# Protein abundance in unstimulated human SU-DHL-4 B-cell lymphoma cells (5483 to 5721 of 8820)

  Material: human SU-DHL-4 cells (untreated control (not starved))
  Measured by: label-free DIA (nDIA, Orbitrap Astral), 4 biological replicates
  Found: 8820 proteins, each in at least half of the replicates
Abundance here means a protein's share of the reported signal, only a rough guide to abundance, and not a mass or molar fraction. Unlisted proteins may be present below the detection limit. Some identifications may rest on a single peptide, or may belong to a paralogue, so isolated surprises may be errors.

  RAB32 [12 ppm]
  WASH6P [12 ppm]
  TSPAN14 [12 ppm]
  SLC5A3 [12 ppm]
  METTL15 [12 ppm]
  ECT2 [12 ppm]
  CLIP1 [12 ppm]
  CENPI [12 ppm]
  SEPSECS [12 ppm]
  GPN3 [12 ppm]
  BTRC [12 ppm]
  RPP14 [12 ppm]
  APOBEC3B [12 ppm]
  TMEM131L [12 ppm]
  MON1A [12 ppm]
  TAF10 [12 ppm]
  CD99L2 [12 ppm]
  ACTR8 [12 ppm]
  NLGN4X [12 ppm]
  BCL11A [12 ppm]
  ASTN2 [12 ppm]
  GPR108 [12 ppm]
  RUFY3 [12 ppm]
  PLEK [12 ppm]
  COBLL1 [12 ppm]
  ARMH3 [12 ppm]
  ABHD5 [12 ppm]
  ADAM15 [12 ppm]
  RAD51C [12 ppm]
  CD55 [12 ppm]
  ICOSLG [12 ppm]
  MT-CO3 [12 ppm]
  BIRC5 [12 ppm]
  COX6A1 [12 ppm]
  TAF3 [12 ppm]
  DNAAF2 [12 ppm]
  VEZT [12 ppm]
  MAPK9 [12 ppm]
  LONP2 [12 ppm]
  KDELR1 [12 ppm]
  NMNAT1 [12 ppm]
  POLR2K [12 ppm]
  AP5Z1 [12 ppm]
  TSPAN13 [12 ppm]
  MRPS18C [12 ppm]
  USP42 [12 ppm]
  HIRIP3 [12 ppm]
  WDTC1 [12 ppm]
  DVL3 [12 ppm]
  KIFAP3 [12 ppm]
  TTC38 [12 ppm]
  GOLGA4 [12 ppm]
  IFRD2 [12 ppm]
  LIMK2 [12 ppm]
  ACP6 [12 ppm]
  CASP7 [12 ppm]
  R3HCC1 [12 ppm]
  ESS2 [12 ppm]
  ATAD5 [12 ppm]
  PET100 [12 ppm]
  IFIT5 [12 ppm]
  GBA1 [12 ppm]
  SMG9 [12 ppm]
  VPS72 [12 ppm]
  FITM2 [12 ppm]
  KIF20B [12 ppm]
  ERCC6 [12 ppm]
  CALCOCO2 [12 ppm]
  CROCC [12 ppm]
  PPIP5K1 [12 ppm]
  THTPA [12 ppm]
  PI4KB [12 ppm]
  ZCCHC17 [12 ppm]
  PHF20L1 [12 ppm]
  MSL1 [12 ppm]
  CKS1B [12 ppm]
  ERICH1 [12 ppm]
  PIK3CD [12 ppm]
  B4GALT7 [12 ppm]
  PIAS1 [12 ppm]
  TMEM222 [12 ppm]
  TRAPPC9 [12 ppm]
  RCE1 [12 ppm]
  MTG1 [12 ppm]
  RCCD1 [12 ppm]
  SMG5 [12 ppm]
  PRND [12 ppm]
  FBXO38 [12 ppm]
  OBI1 [12 ppm]
  PTAR1 [12 ppm]
  CDK17 [12 ppm]
  ACTR5 [12 ppm]
  SLC30A1 [12 ppm]
  CLCN6 [12 ppm]
  SLC39A10 [12 ppm]
  MROH1 [12 ppm]
  PGPEP1 [12 ppm]
  DIPK2A [12 ppm]
  MEX3B [12 ppm]
  CTTN [12 ppm]
  PDP1 [12 ppm]
  ELF2 [12 ppm]
  NFRKB [12 ppm]
  ITPKB [12 ppm]
  FAM133B [12 ppm]
  TMEM38B [12 ppm]
  ZNF668 [12 ppm]
  ZNF579 [12 ppm]
  CCDC167 [12 ppm]
  PANK2 [12 ppm]
  SFT2D3 [12 ppm]
  AFTPH [12 ppm]
  UQCC6 [12 ppm]
  TRMT61B [12 ppm]
  PRDM2 [12 ppm]
  PPP1R2 [12 ppm]
  MASTL [12 ppm]
  SACS [12 ppm]
  EMC10 [12 ppm]
  STXBP4 [12 ppm]
  KIF21A [12 ppm]
  YPEL5 [12 ppm]
  TDRD3 [12 ppm]
  ENGASE [12 ppm]
  SPPL2A [12 ppm]
  SNIP1 [12 ppm]
  SLC43A1 [12 ppm]
  OAS2 [12 ppm]
  CCNYL1 [12 ppm]
  MSANTD2 [12 ppm]
  CDCA2 [11 ppm]
  MCUB [11 ppm]
  SPDL1 [11 ppm]
  CENATAC [11 ppm]
  RNF113B [11 ppm]
  C6orf47 [11 ppm]
  EPM2AIP1 [11 ppm]
  HPS5 [11 ppm]
  CHPF [11 ppm]
  SRR [11 ppm]
  PCGF1 [11 ppm]
  ZGPAT [11 ppm]
  WDR5B [11 ppm]
  ZBED1 [11 ppm]
  FBRS [11 ppm]
  ZNF644 [11 ppm]
  UBB/UBC [11 ppm]
  APOL2 [11 ppm]
  ATE1 [11 ppm]
  MND1 [11 ppm]
  FAM111B [11 ppm]
  PPP1R35 [11 ppm]
  PSD4 [11 ppm]
  DPH2 [11 ppm]
  STAG3 [11 ppm]
  VKORC1 [11 ppm]
  CEP290 [11 ppm]
  NCBP2AS2 [11 ppm]
  KIF20A [11 ppm]
  CDC7 [11 ppm]
  TADA1 [11 ppm]
  FAM83D [11 ppm]
  MIEF1 [11 ppm]
  CTSS [11 ppm]
  KHNYN [11 ppm]
  CENPX [11 ppm]
  RIOK2 [11 ppm]
  ZNF516 [11 ppm]
  IRF2BP2 [11 ppm]
  RGS19 [11 ppm]
  HUS1 [11 ppm]
  DHRSX [11 ppm]
  RHOH [11 ppm]
  SLC35F6 [11 ppm]
  RNF213 [11 ppm]
  WRAP53 [11 ppm]
  METTL9 [11 ppm]
  EDRF1 [11 ppm]
  ACY3 [11 ppm]
  NAGA [11 ppm]
  TMEM177 [11 ppm]
  GMNN [11 ppm]
  LIPE [11 ppm]
  ABL2 [11 ppm]
  CIAO3 [11 ppm]
  KRT9 [11 ppm]
  MGAT1 [11 ppm]
  ZBTB10 [11 ppm]
  SSR3 [11 ppm]
  ADA2 [11 ppm]
  RABL2A [11 ppm]
  TMEM131 [11 ppm]
  YOD1 [11 ppm]
  ZYG11B [11 ppm]
  KDM6A [11 ppm]
  KBTBD2 [11 ppm]
  NME6 [11 ppm]
  SKA2 [11 ppm]
  ERC2 [11 ppm, seen in 2 of 4]
  RAD51 [11 ppm]
  FCGRT [11 ppm]
  OVCA2 [11 ppm]
  H2AC18 [11 ppm]
  TMEM102 [11 ppm]
  BLTP2 [11 ppm]
  GTF2H3 [11 ppm]
  TARBP1 [11 ppm]
  PASK [11 ppm]
  KIAA0930 [11 ppm]
  GMEB1 [11 ppm]
  SMIM8 [11 ppm]
  H3C15 [11 ppm]
  MAP7D3 [11 ppm]
  TOR1B [11 ppm]
  IRAK1 [11 ppm]
  MANBA [11 ppm]
  CXXC5 [11 ppm]
  BRCA1 [11 ppm]
  PTGR3 [11 ppm]
  PKMYT1 [11 ppm]
  AGA [11 ppm]
  MAP3K1 [11 ppm]
  KANSL1 [11 ppm]
  DOK1 [11 ppm]
  FCGR2B [11 ppm]
  RPS4Y2 [11 ppm]
  NF2 [11 ppm]
  CHTF8 [11 ppm]
  WDCP [11 ppm]
  AP4M1 [11 ppm]
  TEFM [11 ppm]
  CHPF2 [11 ppm]
  TDRKH [11 ppm]
  TYW1 [11 ppm]
  CCDC174 [11 ppm]
  PBX2 [11 ppm]
  STARD3NL [11 ppm]
  TTPAL [11 ppm]
  ZMAT2 [11 ppm]